Title: VIT_18s0001g05180, Fn3_like domain-containing protein, Vitis vinifera [F6H0V8]

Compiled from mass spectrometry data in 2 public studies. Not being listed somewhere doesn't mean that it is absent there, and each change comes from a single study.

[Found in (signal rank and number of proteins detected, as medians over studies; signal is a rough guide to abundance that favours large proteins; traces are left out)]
leaf petiole  no. 180 of 3900 (1 study)
leaf petiole (Vitis vinifera with Grapevine red blotch virus)  no. 280 of 4000 (1 study)
berry mesocarp  no. 400 of 1400 (1 study)

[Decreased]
berry mesocarp of Niagara Rosada grapevine | post-veraison vs pre-veraison | 2x (n=3)
berry mesocarp of Niagara Rosada grapevine | post-veraison vs veraison | 2x (n=3)